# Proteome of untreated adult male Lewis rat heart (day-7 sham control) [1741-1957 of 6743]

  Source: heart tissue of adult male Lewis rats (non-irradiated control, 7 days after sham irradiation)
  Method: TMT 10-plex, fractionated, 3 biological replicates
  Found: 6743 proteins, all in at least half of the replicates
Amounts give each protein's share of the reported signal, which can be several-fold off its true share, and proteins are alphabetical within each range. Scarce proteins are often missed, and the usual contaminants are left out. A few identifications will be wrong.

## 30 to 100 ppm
  AABR07026291.1, Ac1288
  Aamdc, Adipogenesis-associated, Mth938 domain-containing
  Abcd3, ATP-binding cassette sub-family D member 3
  Abra, Actin-binding Rho-activating protein
  Acad11, Acyl-CoA dehydrogenase family member 11
  Actr10, ARP10 actin-related protein 10 homolog (S. cerevisiae)
  Adcy5, Adenylate cyclase type 5
  Adipoq, Adiponectin, C1Q and collagen domain-containing
  Adprhl2, ADP-ribosylhydrolase like 2 (Predicted)
  Anks1a, Ankyrin repeat and SAM domain containing 1 (Predicted)
  Anpep, Aminopeptidase N
  Arl8b, ADP-ribosylation factor-like protein 8B
  Asrgl1, Isoaspartyl peptidase/L-asparaginase
  Atl2, Atlastin GTPase 2
  Atp13a1, Cation-transporting ATPase
  Atp6v1e1, ATPase, H+ transporting, V1 subunit E isoform 1, isoform CRA_a
  Atxn2l, Ataxin 2-like
  Bag6, Large proline-rich protein BAG6
  Bcap29, B-cell receptor-associated protein 29
  Blvra, Biliverdin reductase A
  Bnip1, Vesicle transport protein SEC20
  Bnip3, BCL2-interacting protein 3
  Ccdc127, Coiled-coil domain-containing protein 127
  Ccdc9b, Coiled-coil domain containing 9B
  Ccpg1, Cell cycle progression 1
  Cd163, CD163 antigen (Predicted)
  Cd34, CD34 antigen (Predicted)
  Cd59, CD59 glycoprotein
  Cdv3, Protein CDV3 homolog
  Chchd6, MICOS complex subunit Mic25
  Chp1, Calcineurin B homologous protein 1
  Cnp, 2',3'-cyclic-nucleotide 3'-phosphodiesterase
  Cnpy2, Canopy 2 homolog (Zebrafish)
  Coa3, Cytochrome C oxidase assembly factor 3
  Comt, Catechol-O-methyltransferase, isoform CRA_a
  Cops7a, COP9 signalosome subunit 7A
  Cpsf6, Cleavage and polyadenylation specific factor 6, 68kDa (Predicted), isoform CRA_b
  Dbi, Acyl-CoA-binding protein
  Dcaf11, DDB1- and CUL4-associated factor 11
  Ddx21, Nucleolar RNA helicase 2
  Ddx23, DEAD (Asp-Glu-Ala-Asp) box polypeptide 23 (Predicted), isoform CRA_b
  Dennd4c, DENN domain-containing 4C
  Dmpk, DM1 protein kinase
  Dnajc19, DnaJ heat shock protein family (Hsp40) member C19
  Dnajc3, DnaJ homolog subfamily C member 3
  Dpp3, Dipeptidyl peptidase 3
  Drg1, Developmentally-regulated GTP-binding protein 1
  Dusp27, Dual-specificity phosphatase 27, atypical
  Edf1, Endothelial differentiation-related factor 1 (Predicted)
  Eef1e1, Eukaryotic translation elongation factor 1 epsilon 1
  Ehhadh, Peroxisomal bifunctional enzyme
  Eif3f, Eukaryotic translation initiation factor 3 subunit F
  Eif3g, Eukaryotic translation initiation factor 3 subunit G
  Eif3l, Eukaryotic translation initiation factor 3, subunit 6 interacting protein
  Eif4g3, Eukaryotic translation initiation factor 4 gamma, 3
  Eif4h, Eukaryotic translation initiation factor 4H
  Elavl1, ELAV-like protein 1
  Elp3, Elongator complex protein 3
  Emd, Emd protein
  Epb41l1, Band 4.1-like protein 1
  Fabp5, Fatty acid-binding protein 5
  Fam136a, Protein FAM136A
  Fam234a, Protein FAM234A
  Fhl3, Four and a half LIM domains 3
  Fis1, Mitochondrial fission 1 protein
  Fkbp1a, Peptidyl-prolyl cis-trans isomerase FKBP1A
  Fkbp5, Peptidylprolyl isomerase
  Fmo3, Flavin-containing monooxygenase 3
  Gapdh, Glyceraldehyde-3-phosphate dehydrogenase
  Golga5, Golgi autoantigen, golgin subfamily a, 5, isoform CRA_a
  Gorasp2, Golgi reassembly-stacking protein 2
  Gramd4, GRAM domain-containing 4
  Grb14, Growth factor receptor-bound protein 14
  Hba-a3, Alpha globin
  Hmgb1, High mobility group protein B1
  Hmgb2, High mobility group protein B2
  Hnrnpr, Heterogeneous nuclear ribonucleoprotein R
  Hpcal1, Hippocalcin-like protein 1
  Igh-6, Igh-6 protein
  Ilf2, Ilf2 protein
  Ilvbl, IlvB (Bacterial acetolactate synthase)-like (Predicted), isoform CRA_c
  Insr, Tyrosine-protein kinase receptor
  Ipo7, Importin 7
  Iscu, Iron-sulfur cluster assembly enzyme
  Ist1, IST1 homolog
  Itgav, Integrin subunit alpha V
  Jak1, Tyrosine-protein kinase
  Khdrbs1, KH domain-containing, RNA-binding, signal transduction-associated protein 1
  Lancl1, Glutathione S-transferase LANCL1
  Lcp1, Lymphocyte cytosolic protein 1
  Lig3, DNA ligase
  Lipe, Hormone-sensitive lipase
  LOC100359600, Importin subunit alpha
  LOC681410, Heterogeneous nuclear ribonucleoprotein A0
  Lrpap1, Alpha-2-macroglobulin receptor-associated protein
  Lrrc59, Leucine-rich repeat-containing protein 59
  Lypla1, Acyl-protein thioesterase 1
  Lyrm4, LYR motif-containing 4
  Manf, Mesencephalic astrocyte-derived neurotrophic factor
  Map1s, Microtubule-associated protein 1S
  Map2k4, Mitogen-activated protein kinase kinase 4
  Mapk14, Mitogen-activated protein kinase
  Mapk9, Mitogen-activated protein kinase 9
  Mark2, Serine/threonine-protein kinase MARK2
  Mcat, Malonyl-CoA-acyl carrier protein transacylase
  Memo1, Protein MEMO1
  Mink1, Misshapen-like kinase 1
  mrpl11, Mitochondrial ribosomal protein L11
  Mrpl20, Mitochondrial ribosomal protein L20
  Mrpl22, Large ribosomal subunit protein uL22m
  Mrpl4, Mitochondrial ribosomal protein L4
  Mrpl46, Large ribosomal subunit protein mL46
  Mrpl47, Mitochondrial ribosomal protein L47
  Mrpl53, Mitochondrial ribosomal protein L53
  Mrpl9, Large ribosomal subunit protein bL9m
  Mrps15, Small ribosomal subunit protein uS15m
  Mrps7, Small ribosomal subunit protein uS7m
  Mtfr1l, Mitochondrial fission regulator 1-like
  Mthfd1l, Methylenetetrahydrofolate dehydrogenase (NADP+-dependent) 1-like
  Mul1, Mitochondrial E3 ubiquitin protein ligase 1
  Myom3, Myomesin 3
  Naa35, N-alpha-acetyltransferase 35, NatC auxiliary subunit
  Ncln, Nicalin
  Ndufaf7, Protein arginine methyltransferase NDUFAF7, mitochondrial
  Nes, Nestin
  Nmt1, Glycylpeptide N-tetradecanoyltransferase 1
  Nrdc, Nardilysin
  Nt5c1a, 5'-nucleotidase, cytosolic IA
  Nt5c2, Cytosolic purine 5'-nucleotidase
  Nup153, Nuclear pore complex protein Nup153
  Nup155, Nuclear pore complex protein Nup155
  Nup205, Nucleoporin 205
  Pabpc1, Polyadenylate-binding protein 1
  Pak2, Serine/threonine-protein kinase PAK 2
  Pald1, Phosphatase domain-containing, paladin 1
  Pam, Peptidylglycine alpha-amidating monooxygenase
  Parp3
  Pcmtd1, Protein-L-isoaspartate (D-aspartate) O-methyltransferase domain-containing 1
  Pdcl3, Phosducin-like protein 3
  Pelo, Protein pelota homolog
  Pfdn2, Prefoldin subunit 2
  Phka1, Phosphorylase b kinase regulatory subunit
  Phldb2, Pleckstrin homology-like domain family B member 2
  Phospho1, Phosphatase, orphan 1 (Predicted)
  Pkp4, Plakophilin 4
  Plbd1, Phospholipase B-like 1
  Polr2b, DNA-directed RNA polymerase subunit beta
  Postn, Periostin
  Ppm1b, Ppm1b protein
  Ppp1cb, Serine/threonine-protein phosphatase PP1-beta catalytic subunit
  Prpf40a, Pre-mRNA processing factor 40 homolog A (Yeast) (Predicted)
  Prpsap2, Phosphoribosyl pyrophosphate synthase-associated protein 2
  Prrc2a, Protein PRRC2A
  Psmd5, Proteasome (Prosome, macropain) 26S subunit, non-ATPase, 5 (Predicted), isoform CRA_a
  Q38PG1, AHNAK 1
  Q7TP07, Da1-12
  Rab3gap1, Rab3 GTPase-activating protein catalytic subunit
  Rab5b, RAB5B, member RAS oncogene family
  Rabep2, Rab GTPase-binding effector protein 2
  Rbbp7, Histone-binding protein RBBP7
  Rbm14, RCG48334, isoform CRA_e
  Rbm15, RCG28930, isoform CRA_b
  Rdh13, Retinol dehydrogenase 13
  Retsat, All-trans-13,14-dihydroretinol saturase, isoform CRA_b
  Rnf123, E3 ubiquitin-protein ligase RNF123
  Romo1, RCG37250, isoform CRA_a
  Rpl36a, Large subunit ribosomal protein L36a, isoform CRA_a
  Rpl38l1, Large ribosomal subunit protein eL38
  Rps15, Small ribosomal subunit protein uS19
  S100a10, Protein S100-A10
  Sardh, Sarcosine dehydrogenase, mitochondrial
  Sarnp, SAP domain-containing ribonucleoprotein
  Scn7a, Sodium channel protein type 7 subunit alpha
  Sema3c, Semaphorin 3C
  Serping1, Plasma protease C1 inhibitor
  Sfxn3, Sideroflexin-3
  Sgta, Small glutamine-rich tetratricopeptide repeat-containing protein alpha
  Slc25a15, Mitochondrial ornithine transporter 1
  Slc2a4, Solute carrier family 2, facilitated glucose transporter member 4
  Smarca2, SWI/SNF-related, matrix-associated, actin-dependent regulator of chromatin, subfamily a, member 2
  Smpx, Small muscular protein
  Snap23, Synaptosomal-associated protein 23
  Snx27, Sorting nexin family member 27, isoform CRA_b
  Snx9, Sorting nexin
  Spart, Spartin
  Stau2, Double-stranded RNA-binding protein Staufen homolog 2
  Sub1, Activated RNA polymerase II transcriptional coactivator p15
  Sugt1, Protein SGT1 homolog
  Tap2, Transporter 1 ATP-binding cassette sub-family B
  Tbca, Tubulin-specific chaperone A
  Tep1, Telomerase protein component 1
  Tmed7, Transmembrane emp24 domain-containing protein 7
  Tmem126a, Transmembrane protein 126A
  Tmx3, Thioredoxin-related transmembrane protein 3
  Tns2, Tensin 2
  Tom1l2, Target of myb1-like 2 membrane-trafficking protein
  Tpd52l2, Tumor protein D54
  Trim7, Tripartite motif-containing 7
  Triobp, TRIO and F-actin-binding protein
  Trip10, Cdc42-interacting protein 4
  Trmt10c, tRNA methyltransferase 10 homolog C
  Tsfm, Elongation factor Ts, mitochondrial
  Tsg101, Tumor susceptibility gene 101 protein
  Ttc1, Tetratricopeptide repeat domain 1
  U2af2, U2 snRNP auxiliary factor large subunit
  Uap1l1, UDP-N-acetylglucosamine pyrophosphorylase 1-like 1
  Ubap2l, RCG62582, isoform CRA_b
  Ube4b, Ubiquitination factor E4B
  Ubl4a, Ubiquitin-like protein 4A
  Ubxn4, UBX domain-containing protein 4
  Uchl3, Ubiquitin carboxyl-terminal hydrolase isozyme L3
  Vps26b, Similar to Vacuolar protein sorting 26 homolog (VPS26 protein homolog), isoform CRA_a
  Vps33b, Vacuolar protein sorting-associated protein 33B
  Vps45, Vacuolar protein sorting-associated protein 45
  Vwa5a, von Willebrand factor A domain-containing protein 5A
  Ywhaq, 14-3-3 protein theta
  Zmpste24, Zinc metallopeptidase STE24